Alpha-1-syntrophin (Snta1), Mus musculus [Q61234]

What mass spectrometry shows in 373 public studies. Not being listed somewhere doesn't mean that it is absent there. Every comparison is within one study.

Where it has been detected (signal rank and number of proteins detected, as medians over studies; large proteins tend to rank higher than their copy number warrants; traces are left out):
- cerebral microvessels [no. 160 of 2300 (1 study)]
- muscle [no. 290 of 3500 (3 studies, 210 to 340)]
- extensor digitorum longus muscle [no. 310 of 3400 (2 studies, 300 to 320)]
- peripheral nerve [no. 300 of 2900 (1 study)]
- muscle-tendon junction [no. 400 of 3400 (1 study)]
- plantaris muscle [no. 120 of 300 (1 study)]
- skeletal muscle [no. 400 of 3200 (16 studies, middle half 330 to 450)]
- rectus femoris muscle [no. 370 of 2700 (1 study)]
- flexor digitorum brevis muscle [no. 300 of 1700 (1 study)]
- sciatic nerve [no. 610 of 5500 (6 studies, 280 to 960)]
- gastrocnemius muscle [no. 430 of 2700 (7 studies, 300 to 530)]
- tibialis anterior muscle [no. 370 of 1900 (4 studies, 300 to 490)]
- soleus muscle [no. 550 of 4200 (7 studies, 380 to 1300)]
- thoracic aorta [no. 790 of 7900 (1 study)]
- quadriceps muscle [no. 540 of 3100 (3 studies, 530 to 680)]
- right atrium [no. 730 of 5500 (2 studies, 460 to 1000)]
- triceps brachii muscle [no. 480 of 2000 (1 study)]
- left atrium [no. 780 of 5300 (2 studies, 480 to 1100)]
- left ventricle [no. 750 of 4700 (6 studies, 470 to 1600)]
- tendon [no. 670 of 3600 (1 study)]
- heart [no. 740 of 3500 (34 studies, middle half 580 to 950)]
- lens fiber cells [no. 600 of 2300 (1 study)]
- aortic root [no. 630 of 2400 (1 study)]
- dentate gyrus [no. 830 of 3800 (2 studies, 830 to 840)]
- cardiomyocytes [no. 580 of 1800 (3 studies, 520 to 710)]
- heart left ventricle [no. 700 of 2500 (6 studies, 440 to 940)]
- nucleus accumbens [no. 1000 of 5400 (1 study)]
- glomeruli [no. 1400 of 9700 (1 study)]
- subcutaneous adipose tissue [no. 1200 of 6200 (2 studies, 940 to 1400)]
- thalamus [no. 1400 of 8800 (1 study)]
- right ventricle [no. 1000 of 4800 (4 studies, 460 to 1500)]
- astrocytes [no. 1300 of 6800 (2 studies, 790 to 1900)]
- lung fibroblasts [no. 1400 of 7100 (1 study)]
- superior mesenteric artery [no. 860 of 2400 (1 study)]
- dorsal root ganglion [no. 1600 of 7900 (3 studies, 1200 to 2500)]
- pericytes [no. 1300 of 5000 (1 study)]
- midbrain [no. 1400 of 5100 (1 study)]
- cancer-associated fibroblasts [no. 1400 of 5500 (1 study)]
- hypothalamus [no. 1500 of 6200 (6 studies, 1000 to 1900)]
- visceral adipose tissue [no. 1600 of 6300 (2 studies, 1400 to 1900)]
- diaphragm [no. 1600 of 6100 (1 study)]
- GT1-7 cells [no. 1300 of 3700 (1 study)]
- olfactory bulb [no. 1300 of 3600 (3 studies, 810 to 1900)]
- forebrain [no. 1900 of 7600 (1 study)]
- corpus callosum [no. 1600 of 5100 (2 studies, 1000 to 2100)]
- cerebellum [no. 1300 of 3600 (11 studies, middle half 1200 to 1900)]
- prefrontal cortex [no. 1700 of 5600 (4 studies, 1600 to 2000)]
- nucleus pulposus [no. 1500 of 4300 (1 study)]
- lens [no. 1300 of 3100 (2 studies, 860 to 1700)]
- cardiac outflow tract [no. 1900 of 6200 (1 study)]
- circle of Willis [no. 1500 of 4000 (1 study)]
- heart infarct border zone [no. 1300 of 2900 (1 study)]
- brain [no. 1700 of 5000 (42 studies, middle half 1300 to 2100)]
- hippocampus [no. 1600 of 4400 (38 studies, middle half 1400 to 1900)]
- aorta [no. 1600 of 4400 (3 studies, 1100 to 1900)]
- CGR8 cells [no. 2000 of 6000 (1 study)]
- frontal cortex [no. 1900 of 5400 (2 studies, 1200 to 2600)]
- gastric epithelial cells [no. 1700 of 4400 (1 study)]
- cerebral cortex [no. 2000 of 5600 (12 studies, middle half 1600 to 2400)]
- hippocampal slice culture [no. 1100 of 1800 (1 study)]
- striatum [no. 2000 of 5700 (7 studies, 1300 to 2400)]
- spinal cord [no. 1600 of 3400 (4 studies, 1200 to 2200)]
- brain endothelial cells [no. 2000 of 5500 (3 studies, 1600 to 2800)]
- cortical cultures [no. 1800 of 4200 (1 study)]
- glomerulus [no. 1800 of 4200 (5 studies, 720 to 2400)]
- hepatoma cells [no. 2600 of 8600 (1 study)]
- brainstem [no. 2000 of 5000 (2 studies, 1700 to 2300)]
- Y1 cells [no. 1600 of 3400 (1 study)]
- kidney tubules [no. 2200 of 6100 (2 studies, 1900 to 2500)]
- cortex [no. 2100 of 5400 (2 studies, 1900 to 2400)]
- hippocampal neurons [no. 2500 of 7300 (2 studies, 2000 to 3100)]
- epididymal white adipose tissue [no. 2200 of 5500 (2 studies, 2200 to 2300)]
- brown adipose tissue [no. 2200 of 5400 (4 studies, 1700 to 3000)]
- MH22a cells [no. 2400 of 6300 (1 study)]
- subcutaneous white adipose tissue [no. 2400 of 5900 (2 studies, 2000 to 2800)]
- C2C12 myotubes [no. 2000 of 3800 (3 studies, 1300 to 2600)]
- kidney [no. 2500 of 5800 (16 studies, middle half 1600 to 2900)]
- gonadal white adipocytes [no. 2900 of 7600 (1 study)]
- cortical GFP-negative cells [no. 2300 of 4700 (1 study)]
- gonadal adipose tissue [no. 2700 of 6400 (1 study)]
- podocytes [no. 2600 of 5500 (2 studies, 2000 to 3200)]
- cortical neurons [no. 3100 of 7700 (2 studies, 2700 to 3400)]
- fibroblasts [no. 3200 of 7900 (1 study)]
- paw skin [no. 3000 of 6900 (2 studies, 2700 to 3200)]
- tenocytes [no. 2800 of 6200 (1 study)]
- lung [no. 2900 of 6600 (11 studies, middle half 2700 to 3300)]
- muscle stem cells [no. 2800 of 5900 (2 studies, 1100 to 4500)]
- cortical astrocytes [no. 3000 of 6500 (1 study)]
- cortico-hippocampal neurons [no. 2300 of 3800 (1 study)]
- adipose tissue [no. 3100 of 6500 (1 study)]
- embryonic fibroblasts [no. 3200 of 6800 (12 studies, middle half 2900 to 3600)]
- neural retina [no. 3100 of 6200 (2 studies, 2600 to 3600)]
- stomach [no. 3500 of 7700 (3 studies, 3000 to 5500)]
- spinal cord stem cell cultures [no. 2800 of 4900 (1 study)]
- kidney glomerulus [no. 3800 of 8800 (1 study)]
- liver [no. 3100 of 5700 (39 studies, middle half 2600 to 3500)]
- hippocampal CA pyramidal cell layer [no. 2600 of 3800 (1 study)]
- cortical cultures (Mus musculus with Human alphaherpesvirus 1) [no. 2700 of 4100 (1 study)]
- microglia [no. 3400 of 6300 (7 studies, 2500 to 3900)]
- hepatocytes [no. 3600 of 7100 (2 studies, 3000 to 4200)]
- primary neurons [no. 4100 of 9200 (1 study)]
- C2C12 cells [no. 3400 of 6100 (2 studies)]
- calvarial osteoblasts [no. 3100 of 4800 (1 study)]
- retina [no. 3600 of 6100 (5 studies, 2300 to 4300)]
- mIMCD3 cells [no. 3400 of 5500 (1 study)]
- pancreatic cancer cells [no. 3900 of 7100 (1 study)]
- MEF cells [no. 3400 of 5100 (1 study)]
- MIN6 cells [no. 4600 of 8300 (1 study)]
- spleen [no. 4600 of 8200 (4 studies, 3300 to 5000)]
- B16-F10 cells [no. 4400 of 7400 (1 study)]
- spinal cord macrophages [no. 4800 of 8400 (1 study)]
- bone marrow [no. 4600 of 7600 (2 studies, 3400 to 5900)]
- splenic red pulp macrophages [no. 4300 of 6400 (1 study)]
- intestine [no. 4800 of 8000 (1 study)]
- cultured microglia [no. 4600 of 7000 (1 study)]
- NSC-34 cells [no. 4400 of 6300 (1 study)]
- ovary [no. 5100 of 7900 (1 study)]
- embryonic stem cells [no. 5100 of 7200 (3 studies, 3200 to 5600)]
- colon [no. 5900 of 8800 (1 study)]

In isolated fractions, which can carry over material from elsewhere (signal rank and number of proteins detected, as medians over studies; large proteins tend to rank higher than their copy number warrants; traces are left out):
- heart, decellularized extracellular matrix [no. 210 of 2600 (1 study)]
- skeletal muscle, insoluble fraction [no. 200 of 1800 (1 study)]
- gastrocnemius muscle, soluble fraction [no. 420 of 4300 (1 study)]
- heart, membranes [no. 480 of 4900 (1 study)]
- heart left ventricle, soluble fraction [no. 470 of 3800 (1 study)]
- skeletal muscle, integral membranes [no. 290 of 1100 (1 study)]
- brain microvessels, microvascular fragments [no. 850 of 9100 (1 study)]
- skeletal muscle, soluble fraction [no. 510 of 3100 (1 study)]
- brown adipocytes, mitochondria [no. 810 of 3200 (1 study)]
- hippocampus, synaptosomes [no. 1800 of 6600 (2 studies, 1300 to 2200)]
- striatum, synaptosomes [no. 2000 of 7800 (1 study)]
- cerebral cortex, synaptoneurosomes [no. 2200 of 8600 (1 study)]
- hippocampus, cytosol [no. 2200 of 7800 (1 study)]

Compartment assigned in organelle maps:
- plasma membrane [E14TG2a cells]

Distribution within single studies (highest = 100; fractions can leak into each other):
- brain 100, kidney 55, liver 42
- microglia 100, cultured microglia 49, BV-2 cells 14
- brain 100, kidney 56, liver 39
- skeletal muscle 100, heart 74, brain 30, gonadal adipose tissue 18, down to large intestine 6
- sciatic nerve 100, dorsal root ganglion 29, dorsal spinal cord 25, paw skin 14

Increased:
- 4 weeks vs 1 week of age [brain of C57BL/6J mice]: 2.6x (n=9)
- Zbed6 knockout vs wild type [C2C12 mouse myoblast cells]: 1.7x
- Cstb knockout vs wild type [cerebellar synaptosomes of postnatal day 14 mice]: 1.7x (n=5)
- DSS colitis day 80 vs healthy [decellularized extracellular matrix of colon from mice]: 2.2x (n=5)
- Lsd1 knockout vs wild type [mouse CCE embryonic stem cells]: 1.6x (n=4)
- 4 weeks vs 1 week of age [kidney of C57BL/6J mice]: 1.7x (n=10)
- podocyte-specific Thsd7a knockout vs wild type, both injected with control IgG [isolated glomeruli of mice]: 2.5x (n=8)
- postnatal day 1 vs embryonic day 15.5, wild type [whole lenses of postnatal day 1 C57BL/6J mice vs whole lenses of embryonic day 15.5 C57BL/6J mice]: 1.7x (n=3)
- postnatal day 30 vs postnatal day 1, wild type [whole lenses of postnatal day 30 C57BL/6J mice vs whole lenses of postnatal day 1 C57BL/6J mice]: 1.5x (n=3)
- 4 weeks vs 1 week of age [liver of C57BL/6J mice]: 2.9x (n=10)
- partial hepatectomy vs control [liver of mice]: 1.6x (n=7)
- NHWD870 (4 mg/kg, 3 weeks) vs untreated [testis of six-week-old male C57 mice]: 1.4x (n=3)

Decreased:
- high-fat diet vs normal chow diet [aorta arch of adult male Ldlr-/- mice]: 1.5x (n=5)
- sorafenib vs DMSO [C2C12 mouse myotubes]: 1.8x (n=3)
- wild-type LSD1 rescue vs Lsd1 knockout [mouse CCE embryonic stem cells]: 1.6x (n=4)
- COX10 knockout vs wild type [gastrocnemius muscle of adult male mice]: 1.5x (n=3)
- 6-AN/Cys@ZIF-8 (24 h) vs untreated [mouse Hepa1-6 hepatoma cells]: 1.8x (n=4)
- LPS (24 h) vs untreated, in MARCKS knockout cells [immortalized mouse macrophages with CRISPR MARCKS knockout]: 2.8x (n=3)
- liver-specific Lonp1 knockout vs wild type [liver of mice]: 1.7x (n=3)
- osmotic stress (sucrose 450 mosm/L, 24 h) vs control medium, both mock transfected [mouse embryonic fibroblast (MEF) cells]: 3.1x (n=5)
- APP NL-G-F knock-in vs wild type, 12 months old [CD11b-positive microglia isolated from cerebrum of mice]: 1.7x (n=3)
- Pkp2 conditional knockout vs control [right ventricle of mice]: 1.4x (n=5)
- zygotene vs leptotene spermatocytes [sorted male germ cells from mouse testis]: 3x (n=3)
- smooth muscle-specific LRP1 knockout vs wild type [superior mesenteric artery of 14-week-old mice]: 1.9x (n=4)

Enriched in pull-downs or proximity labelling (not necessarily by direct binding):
- astrocyte TurboID pull-down vs tdTomato control pull-down, both PBS-injected [streptavidin pull-downs of biotinylated proteins from cortex of adult mice with astrocyte-specific AAV expression]: 6.6x (n=3)
- astrocyte TurboID pull-down vs tdTomato control pull-down, both LPS-injected [streptavidin pull-downs of biotinylated proteins from cortex of adult mice with astrocyte-specific AAV expression]: 12x (n=3)
- astrocyte TurboID endfoot pull-down vs tdTomato control pull-down, both PBS-injected [streptavidin pull-downs of biotinylated proteins from isolated cortical blood vessels of adult mice with astrocyte-specific AAV expression]: 4.9x (n=3)

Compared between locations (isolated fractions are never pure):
- cerebellum vs hippocampus, males [Mus musculus synaptic membranes]: 1.6x higher (n=4)
- GFP-positive interneurons vs GFP-negative cells, both sham [Mus musculus]: 1.6x higher (n=6)
- heart vs skeletal muscle [Mus musculus]: 1.7x lower (n=4)
- kidney vs brain [Mus musculus]: 1.9x lower (n=2)
- kidney vs brain [Mus musculus]: 1.8x lower (n=2)
- kidney vs liver, ZT4 [Mus musculus nuclear extract]: 2.4x higher (n=3)
- kidney vs liver, ZT7 [Mus musculus nuclear extract]: 1.6x higher (n=3)
- kidney vs liver, ZT10 [Mus musculus nuclear extract]: 2x higher (n=3)
- left atrium vs left ventricle [heart tissue of mice]: 1.8x lower (n=3)
- liver vs brain [Mus musculus]: 2.4x lower (n=2)
- liver vs brain [Mus musculus]: 2.6x lower (n=2)
- podocytes vs endothelial cells [Mus musculus]: 5.3x higher (n=5)
- right atrium vs right ventricle [heart tissue of mice]: 1.5x lower (n=3)
- tendon vs muscle-tendon junction [soleus muscle of mice, dissected into parts]: 1.9x lower (n=4)

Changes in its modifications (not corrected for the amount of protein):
- S178 phosphorylation (Q61234): enalapril and metoprolol vs saline, in sham-operated mice [left ventricle tissue of adult mice]: 2.3x higher (n=6)
- S178 phosphorylation (Q61234): pilocarpine-induced status epilepticus vs mock treatment, both 24 h after, diazepam given to both [hippocampus of adult male C57BL/6N mice]: 1.5x higher (n=4)
- S183 phosphorylation (Q61234): long-acting glucagon analogue vs vehicle, chow diet [liver of mice]: 1.9x lower (n=4)
- S183 phosphorylation (Q61234): 32 °C vs 37 °C, both in 350 mOsm/l medium [quiescent primary lung fibroblasts from mice, grown to confluence in culture]: 1.4x higher (n=2)
- S183 and/or S187 phosphorylation (Q61234): insulin (100 nM, 10 min) vs no insulin, in MPQ-treated cells [mouse 3T3-L1 adipocytes differentiated in culture]: quantified only in MPQ insulin (n=4)
- S183 and/or S187 phosphorylation (Q61234): dexamethasone vs untreated, both insulin-stimulated [mouse 3T3-L1 adipocytes differentiated in culture]: 2.1x higher (n=4)
- S187 phosphorylation (Q61234): 4OHT induction of cRAF-ErT2 (2 h) vs non-induced, both with DMSO [Erk1-knockout, Erk2-null mouse embryonic stem cells expressing analogue-sensitive Erk2 Q103A and inducible cRAF-ErT2]: 1.5x higher (n=3)
- S194 phosphorylation (Q61234): insulin (100 nM, 10 min) vs no insulin, in control cells [mouse 3T3-L1 adipocytes differentiated in culture]: 3.3x higher (n=6)
- S194 phosphorylation (Q61234): dexamethasone vs untreated, both insulin-stimulated [mouse 3T3-L1 adipocytes differentiated in culture]: 3.7x higher (n=4)
- S194 phosphorylation (Q61234): dexamethasone vs untreated, both unstimulated [mouse 3T3-L1 adipocytes differentiated in culture]: 9.5x higher (n=4)
- S194 phosphorylation (Q61234): 32 °C vs 37 °C, both in 350 mOsm/l medium [quiescent primary lung fibroblasts from mice, grown to confluence in culture]: 1.3x lower (n=2)
- S195 phosphorylation (Q61234): insulin (100 nM, 10 min) vs no insulin, in dexamethasone-treated cells [mouse 3T3-L1 adipocytes differentiated in culture]: 2.1x higher (n=4)
- S195 phosphorylation (Q61234): dexamethasone vs untreated, both insulin-stimulated [mouse 3T3-L1 adipocytes differentiated in culture]: 2.5x higher (n=4)
- S195 phosphorylation (Q61234): TNF vs untreated, both insulin-stimulated [mouse 3T3-L1 adipocytes differentiated in culture]: 2.4x lower (n=4)
- S195 phosphorylation (Q61234): antimycin A vs untreated, both insulin-stimulated [mouse 3T3-L1 adipocytes differentiated in culture]: 1.7x lower (n=4); this study has 2 more such comparisons
- S195 phosphorylation (Q61234): enalapril and metoprolol vs saline, in sham-operated mice [left ventricle tissue of adult mice]: 2.5x higher (n=6)
- S195 phosphorylation (Q61234): long-acting glucagon analogue vs vehicle, chow diet [liver of mice]: 3x lower (n=4)
- S95 phosphorylation (Q61234): high KCl (56 mM, 5 min) vs low KCl (5.6 mM, 5 min) [cultured hippocampal neurons from mouse embryos (DIV21)]: 1.9x higher (n=4)